== Protein abundance in parental human LNCaP prostate cancer cells grown as 3D organoids [1-267 of 2138] ==

LNCaP is an androgen-sensitive human prostate adenocarcinoma line expressing the androgen receptor. Here parental cells were grown as three-dimensional organoid structures embedded in a matrix, then lysed, digested and analysed by label-free LC-MS/MS.

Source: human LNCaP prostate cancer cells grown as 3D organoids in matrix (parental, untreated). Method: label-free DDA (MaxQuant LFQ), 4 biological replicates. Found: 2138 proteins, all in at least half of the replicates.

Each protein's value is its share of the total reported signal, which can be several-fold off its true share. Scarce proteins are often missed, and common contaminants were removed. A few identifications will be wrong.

rank	gene	name	share (ppm)
1	HSPD1	60 kDa heat shock protein, mitochondrial	17000
2	FASN	Fatty acid synthase	15000
3	TPI1	Triosephosphate isomerase	11000
4	ENO1	Alpha-enolase	11000
5	PGK1	Phosphoglycerate kinase 1	10000
6	PKM	Pyruvate kinase PKM	9700
7	CKB	Creatine kinase B-type	9500
8	ALDOA	Fructose-bisphosphate aldolase A	8800
9	ATP5F1B	ATP synthase F(1) complex subunit beta, mitochondrial	8700
10	HSP90AA1	Heat shock protein HSP 90-alpha	8700
11	EEF2	Elongation factor 2	8400
12	MDH2	Malate dehydrogenase, mitochondrial	7400
13	ATP5F1A	ATP synthase F(1) complex subunit alpha, mitochondrial	7300
14	H4C1	Histone H4	7300
15	LDHA	L-lactate dehydrogenase A chain	6900
16	PRDX1	Peroxiredoxin-1	6200
17	HSP90B1	Endoplasmin	6100
18	HNRNPA2B1	Heterogeneous nuclear ribonucleoproteins A2/B1	6000
19	HSP90AB1	Heat shock protein HSP 90-beta	5500
20	PPIA	Peptidyl-prolyl cis-trans isomerase A	5500
21	HSPA5	Endoplasmic reticulum chaperone BiP	5200
22	HSPA8	Heat shock cognate 71 kDa protein	5100
23	HNRNPU	Heterogeneous nuclear ribonucleoprotein U	5000
24	NCL	Nucleolin	4800
25	YWHAE	14-3-3 protein epsilon	4600
26	MYH9	Myosin-9	4600
27	PHGDH	D-3-phosphoglycerate dehydrogenase	4600
28	NPM1	Nucleophosmin	4500
29	PGAM1	Phosphoglycerate mutase 1	4500
30	PDIA3	Protein disulfide-isomerase A3	4500
31	CLTC	Clathrin heavy chain 1	4400
32	HSPB1	Heat shock protein beta-1	4400
33	P4HB	Protein disulfide-isomerase	4300
34	HNRNPC	Heterogeneous nuclear ribonucleoproteins C1/C2	4100
35	CALR	Calreticulin	4100
36	EEF1A1/EEF1A1P5	Elongation factor 1-alpha 1	4000
37	VCP	Transitional endoplasmic reticulum ATPase	3900
38	PRDX6	Peroxiredoxin-6	3900
39	HSPA9	Stress-70 protein, mitochondrial	3800
40	RAN	GTP-binding nuclear protein Ran	3700
41	RPL4	Large ribosomal subunit protein uL4	3700
42	PFN1	Profilin-1	3700
43	TUFM	Elongation factor Tu, mitochondrial	3600
44	PEBP1	Phosphatidylethanolamine-binding protein 1	3500
45	C1QBP	Complement component 1 Q subcomponent-binding protein, mitochondrial	3400
46	YWHAZ	14-3-3 protein zeta/delta	3400
47	H2AC18/H2AC20	Histone H2A type 2-A	3300
48	KRT8	Keratin, type II cytoskeletal 8	3300
49	PARP1	Poly [ADP-ribose] polymerase 1	3200
50	FKBP4	Peptidyl-prolyl cis-trans isomerase FKBP4	3200
51	YWHAG	14-3-3 protein gamma	3100
52	RACK1	Small ribosomal subunit protein RACK1	3100
53	CFL1	Cofilin-1	3000
54	PPIB	Peptidyl-prolyl cis-trans isomerase B	3000
55	EPRS1	Bifunctional glutamate/proline--tRNA ligase	2900
56	RPL6	Large ribosomal subunit protein eL6	2900
57	KRT18	Keratin, type I cytoskeletal 18	2800
58	PAICS	Bifunctional phosphoribosylaminoimidazole carboxylase/phosphoribosylaminoimidazole succinocarboxamide synthetase	2800
59	XRCC5	X-ray repair cross-complementing protein 5	2800
60	SELENBP1	Methanethiol oxidase	2700
61	SHMT2	Serine hydroxymethyltransferase, mitochondrial	2700
62	PARK7	Parkinson disease protein 7	2700
63	GPI	Glucose-6-phosphate isomerase	2700
64	PRKDC	DNA-dependent protein kinase catalytic subunit	2700
65	PDIA4	Protein disulfide-isomerase A4	2700
66	VDAC1	Non-selective voltage-gated ion channel VDAC1	2600
67	H1-5	Histone H1.5	2600
68	H2AZ2/H2AZ1	Histone H2A.V	2600
69	SORD	Sorbitol dehydrogenase	2600
70	TUBB	Tubulin beta chain	2500
71	RPS4X/RPS4Y2	Small ribosomal subunit protein eS4, X isoform	2500
72	RPSA	Small ribosomal subunit protein uS2	2500
73	XRCC6	X-ray repair cross-complementing protein 6	2500
74	ECHS1	Enoyl-CoA hydratase, mitochondrial	2500
75	PRDX2	Peroxiredoxin-2	2500
76	RPL7A	Large ribosomal subunit protein eL8	2500
77	RPS8	Small ribosomal subunit protein eS8	2400
78	UBA1	Ubiquitin-like modifier-activating enzyme 1	2400
79	CKMT1A	Creatine kinase U-type, mitochondrial	2400
80	GOT2	Aspartate aminotransferase, mitochondrial	2300
81	PRDX3	Thioredoxin-dependent peroxide reductase, mitochondrial	2300
82	AARS1	Alanine--tRNA ligase, cytoplasmic	2300
83	CCT8	T-complex protein 1 subunit theta	2300
84	HMGB1/HMGB1P1	High mobility group protein B1	2300
85	SFPQ	Splicing factor, proline- and glutamine-rich	2300
86	AHCY	Adenosylhomocysteinase	2200
87	ETFB	Electron transfer flavoprotein subunit beta	2200
88	CNDP2	Cytosolic non-specific dipeptidase	2200
89	RPL7	Large ribosomal subunit protein uL30	2200
90	H2BC9/H2BC18/H2BC14/…	Histone H2B type 1-H	2200
91	DHX9	ATP-dependent RNA helicase A	2200
92	MIF	Macrophage migration inhibitory factor	2200
93	EEF1G	Elongation factor 1-gamma	2200
94	IMPDH2	Inosine-5'-monophosphate dehydrogenase 2	2200
95	ACLY	ATP-citrate synthase	2200
96	HNRNPM	Heterogeneous nuclear ribonucleoprotein M	2100
97	LDHB	L-lactate dehydrogenase B chain	2100
98	PA2G4	Proliferation-associated protein 2G4	2100
99	MATR3	Matrin-3	2100
100	ALDOC	Fructose-bisphosphate aldolase C	2000
101	SND1	Staphylococcal nuclease domain-containing protein 1	2000
102	TCP1	T-complex protein 1 subunit alpha	2000
103	RPL3	Large ribosomal subunit protein uL3	2000
104	LMNB1	Lamin-B1	2000
105	CS	Citrate synthase, mitochondrial	2000
106	TRIM28	Transcription intermediary factor 1-beta	2000
107	SLC25A3	Solute carrier family 25 member 3	2000
108	FH	Fumarate hydratase, mitochondrial	2000
109	ATIC	Bifunctional purine biosynthesis protein ATIC	2000
110	RPS2	Small ribosomal subunit protein uS5	1900
111	ETFA	Electron transfer flavoprotein subunit alpha, mitochondrial	1900
112	STIP1	Stress-induced-phosphoprotein 1	1900
113	RPS3A	Small ribosomal subunit protein eS1	1900
114	CCT3	T-complex protein 1 subunit gamma	1900
115	RPS3	Small ribosomal subunit protein uS3	1900
116	CCT6A	T-complex protein 1 subunit zeta	1900
117	VDAC2	Non-selective voltage-gated ion channel VDAC2	1900
118	EEF1A2	Elongation factor 1-alpha 2	1900
119	RPL8	Large ribosomal subunit protein uL2	1900
120	CSE1L	Exportin-2	1800
121	RPN1	Dolichyl-diphosphooligosaccharide--protein glycosyltransferase subunit 1	1800
122	NONO	Non-POU domain-containing octamer-binding protein	1800
123	FLNB	Filamin-B	1800
124	RPL23A	Large ribosomal subunit protein uL23	1800
125	PHB2	Prohibitin-2	1800
126	PHB1	Prohibitin 1	1700
127	NME2	Nucleoside diphosphate kinase B	1700
128	IDH1	Isocitrate dehydrogenase [NADP] cytoplasmic	1700
129	HSPE1	10 kDa heat shock protein, mitochondrial	1700
130	ACO2	Aconitate hydratase, mitochondrial	1700
131	CCT2	T-complex protein 1 subunit beta	1700
132	KPNB1	Importin subunit beta-1	1600
133	GLO1	Lactoylglutathione lyase	1600
134	PTBP1	Polypyrimidine tract-binding protein 1	1600
135	RPS12	Small ribosomal subunit protein eS12	1600
136	DYNC1H1	Cytoplasmic dynein 1 heavy chain 1	1600
137	CAT	Catalase	1600
138	RPLP2	Large ribosomal subunit protein P2	1600
139	ACTN4	Alpha-actinin-4	1600
140	LRPPRC	Leucine-rich PPR motif-containing protein, mitochondrial	1600
141	RPL18	Large ribosomal subunit protein eL18	1600
142	AKR1A1	Aldo-keto reductase family 1 member A1	1600
143	MAOA	Amine oxidase [flavin-containing] A	1500
144	APEX1	DNA repair nuclease/redox regulator APEX1	1500
145	CCT5	T-complex protein 1 subunit epsilon	1500
146	ACAT1	Acetyl-CoA acetyltransferase, mitochondrial	1500
147	YWHAQ	14-3-3 protein theta	1500
148	TXN	Thioredoxin	1500
149	EIF4A1	Eukaryotic initiation factor 4A-I	1500
150	TALDO1	Transaldolase	1500
151	PRKCSH	Glucosidase 2 subunit beta	1500
152	PTGES3	Prostaglandin E synthase 3	1500
153	RPL22L1	Ribosomal protein eL22-like	1500
154	IDH2	Isocitrate dehydrogenase [NADP], mitochondrial	1500
155	PSAP	Prosaposin	1500
156	RPS19	Small ribosomal subunit protein eS19	1500
157	RPL31	Large ribosomal subunit protein eL31	1500
158	PSAT1	Phosphoserine aminotransferase	1500
159	ECH1	Delta(3,5)-Delta(2,4)-dienoyl-CoA isomerase, mitochondrial	1400
160	COX5A	Cytochrome c oxidase subunit 5A, mitochondrial	1400
161	RPS14	Small ribosomal subunit protein uS11	1400
162	RPL15	Large ribosomal subunit protein eL15	1400
163	SOD1	Superoxide dismutase [Cu-Zn]	1400
164	RPS9	Small ribosomal subunit protein uS4	1400
165	PGD	6-phosphogluconate dehydrogenase, decarboxylating	1400
166	HYOU1	Hypoxia up-regulated protein 1	1400
167	CAND1	Cullin-associated NEDD8-dissociated protein 1	1400
168	GSTM3	Glutathione S-transferase Mu 3	1300
169	MME	Neprilysin	1300
170	PDIA6	Protein disulfide-isomerase A6	1300
171	PPA1	Inorganic pyrophosphatase	1300
172	HSD17B10	3-hydroxyacyl-CoA dehydrogenase type-2	1300
173	UQCRC2	Cytochrome b-c1 complex subunit 2, mitochondrial	1300
174	PRDX4	Peroxiredoxin-4	1300
175	PSMD11	26S proteasome non-ATPase regulatory subunit 11	1300
176	TARS1	Threonine--tRNA ligase 1, cytoplasmic	1300
177	GDI2	Rab GDP dissociation inhibitor beta	1300
178	RPS7	Small ribosomal subunit protein eS7	1300
179	TRAP1	Heat shock protein 75 kDa, mitochondrial	1300
180	YWHAB	14-3-3 protein beta/alpha	1300
181	GOT1	Aspartate aminotransferase, cytoplasmic	1300
182	OXCT1	Succinyl-CoA:3-ketoacid coenzyme A transferase 1, mitochondrial	1300
183	DARS1	Aspartate--tRNA ligase, cytoplasmic	1300
184	HNRNPA0	Heterogeneous nuclear ribonucleoprotein A0	1300
185	UQCRC1	Cytochrome b-c1 complex subunit 1, mitochondrial	1300
186	DLD	Dihydrolipoyl dehydrogenase, mitochondrial	1200
187	KHSRP	Far upstream element-binding protein 2	1200
188	RPL11	Large ribosomal subunit protein uL5	1200
189	LAMA1	Laminin subunit alpha-1	1200
190	HSPA4	Heat shock 70 kDa protein 4	1200
191	NAP1L1	Nucleosome assembly protein 1-like 1	1200
192	GSR	Glutathione reductase, mitochondrial	1200
193	MYL6	Myosin light polypeptide 6	1200
194	ANXA5	Annexin A5	1200
195	CTNNA1	Catenin alpha-1	1200
196	LAMB1	Laminin subunit beta-1	1200
197	RPS5	Small ribosomal subunit protein uS7	1200
198	ATP1A1	Sodium/potassium-transporting ATPase subunit alpha-1	1200
199	ILF2	Interleukin enhancer-binding factor 2	1200
200	RPL19	Large ribosomal subunit protein eL19	1200
201	FARSB	Phenylalanine--tRNA ligase beta subunit	1200
202	AK4	Adenylate kinase 4, mitochondrial	1200
203	MACROH2A1	Core histone macro-H2A.1	1200
204	RPS20	Small ribosomal subunit protein uS10	1200
205	CCT4	T-complex protein 1 subunit delta	1200
206	PCBP1	Poly(rC)-binding protein 1	1200
207	RPL27A	Large ribosomal subunit protein uL15	1200
208	RPL13	Large ribosomal subunit protein eL13	1200
209	VARS1	Valine--tRNA ligase	1200
210	CPNE3	Copine-3	1200
211	RPL12	Large ribosomal subunit protein uL11	1200
212	PSMD2	26S proteasome non-ATPase regulatory subunit 2	1100
213	SSB	Lupus La protein	1100
214	RPS16	Small ribosomal subunit protein uS9	1100
215	LONP1	Lon protease homolog, mitochondrial	1100
216	ATP5PO	ATP synthase peripheral stalk subunit OSCP, mitochondrial	1100
217	SDHA	Succinate dehydrogenase [ubiquinone] flavoprotein subunit, mitochondrial	1100
218	ATP5F1C	ATP synthase F(1) complex subunit gamma, mitochondrial	1100
219	PABPC1	Polyadenylate-binding protein 1	1100
220	APRT	Adenine phosphoribosyltransferase	1100
221	RPL10A	Large ribosomal subunit protein uL1	1100
222	HSD17B4	Peroxisomal multifunctional enzyme type 2	1100
223	ATP5PB	ATP synthase peripheral stalk subunit b, mitochondrial	1100
224	HSPA1B/HSPA1A	Heat shock 70 kDa protein 1B	1100
225	HNRNPA1	Heterogeneous nuclear ribonucleoprotein A1	1100
226	PRDX5	Peroxiredoxin-5, mitochondrial	1100
227	MDH1	Malate dehydrogenase, cytoplasmic	1100
228	COX4I1	Cytochrome c oxidase subunit 4 isoform 1, mitochondrial	1100
229	PRMT1	Protein arginine N-methyltransferase 1	1100
230	ARHGDIA	Rho GDP-dissociation inhibitor 1	1100
231	DDX5	Probable ATP-dependent RNA helicase DDX5	1000
232	RPL5	Large ribosomal subunit protein uL18	1000
233	FLOT1	Flotillin-1	1000
234	DDT/DDTL	D-dopachrome decarboxylase	1000
235	DBI	Acyl-CoA-binding protein	1000
236	ST13/ST13P5/ST13P4	Hsc70-interacting protein	1000
237	RPL32	Large ribosomal subunit protein eL32	1000
238	CALM2	Calmodulin	1000
239	LAMC1	Laminin subunit gamma-1	1000
240	RPL30	Large ribosomal subunit protein eL30	990
241	PYCR1	Pyrroline-5-carboxylate reductase 1, mitochondrial	980
242	COMT	Catechol O-methyltransferase	980
243	RPS11	Small ribosomal subunit protein uS17	970
244	SRSF1	Serine/arginine-rich splicing factor 1	970
245	HMGB2	High mobility group protein B2	970
246	ALDH6A1	Methylmalonate-semialdehyde/malonate-semialdehyde dehydrogenase [acylating], mitochondrial	960
247	RPL21	Large ribosomal subunit protein eL21	960
248	FOLH1/FOLH1B	Glutamate carboxypeptidase 2	960
249	DDX1	ATP-dependent RNA helicase DDX1	950
250	HINT1	Adenosine 5'-monophosphoramidase HINT1	950
251	IARS1	Isoleucine--tRNA ligase, cytoplasmic	940
252	EIF3A	Eukaryotic translation initiation factor 3 subunit A	940
253	HADH	Hydroxyacyl-coenzyme A dehydrogenase, mitochondrial	940
254	AK2	Adenylate kinase 2, mitochondrial	930
255	GARS1	Glycine--tRNA ligase	930
256	SLC25A11	Mitochondrial 2-oxoglutarate/malate carrier protein	930
257	FLNA	Filamin-A	930
258	RPL18A	Large ribosomal subunit protein eL20	920
259	CANX	Calnexin	920
260	AIFM1	Apoptosis-inducing factor 1, mitochondrial	910
261	CCT7	T-complex protein 1 subunit eta	900
262	HADHA	Trifunctional enzyme subunit alpha, mitochondrial	900
263	EPHX1	Epoxide hydrolase 1	900
264	PPP2R1A	Serine/threonine-protein phosphatase 2A 65 kDa regulatory subunit A alpha isoform	890
265	RPS18	Small ribosomal subunit protein uS13	890
266	MAP4	Microtubule-associated protein 4	890
267	TTLL12	Tubulin--tyrosine ligase-like protein 12	890

Fatty acid synthase (FASN) is second only to HSPD1, and glycolytic enzymes (TPI1, ENO1, PGK1, PKM, ALDOA, LDHA) are prominent, reflecting the lipogenic and glycolytic metabolism of these cells.